Title: Bacillus subtilis azr (FMN-dependent NADPH-azoreductase)

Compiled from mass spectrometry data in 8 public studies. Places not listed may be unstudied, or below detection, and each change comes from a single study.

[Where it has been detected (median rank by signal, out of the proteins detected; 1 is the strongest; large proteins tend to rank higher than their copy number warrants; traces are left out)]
- cultured cells [no. 730 of 1600 (6 studies, 550 to 1100)]
- pellicle biofilm [no. 970 of 2500 (1 study)]
- spores and germinating cells [no. 920 of 1500 (1 study)]

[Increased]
- 75 g/L surfactin (10 min) vs untreated, in Bacillus subtilis strain 168 (KM0) cells grown in mineral salt medium: 1.6× (n=3)
- 3% ethanol (60 min) vs untreated, in Bacillus subtilis PY79 wild-type cells: 5× (n=3)
- 3% ethanol (60 min) vs untreated, in stressosome deletion strain, in Bacillus subtilis PY79 cells with clean deletion of rsbRA-rsbS and all other stressosome components: 4.3× (n=3)
- 3% ethanol (60 min) vs untreated, in rsbRA/rsbS stop-codon strain, in Bacillus subtilis PY79 cells with stop codons in rsbRA and rsbS and deletion of other stressosome components: 3.8× (n=3)
- transition phase vs late exponential phase, wild type, in Bacillus subtilis 168 cells grown in LB: 1.8× (n=4)
- transition phase vs late exponential phase, ymcA deletion, in Bacillus subtilis 168 cells grown in LB: 2.4× (n=4)
- transition phase vs late exponential phase, (p)ppGpp0 mutant, in Bacillus subtilis 168 cells grown in LB: 1.9× (n=4)
- 20 h vs 8 h of biofilm growth, in pellicle biofilm of Bacillus subtilis NCIB 3610: 2.6× (n=3)
- 32 h vs 8 h of biofilm growth, in pellicle biofilm of Bacillus subtilis NCIB 3610: 2.8× (n=3)

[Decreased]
- ymcA deletion vs wild type, late exponential phase, in Bacillus subtilis 168 cells grown in LB: 1.6× (n=4)
- ymcA deletion vs (p)ppGpp0 parent, late exponential phase, in Bacillus subtilis 168 cells grown in LB: 1.6× (n=4)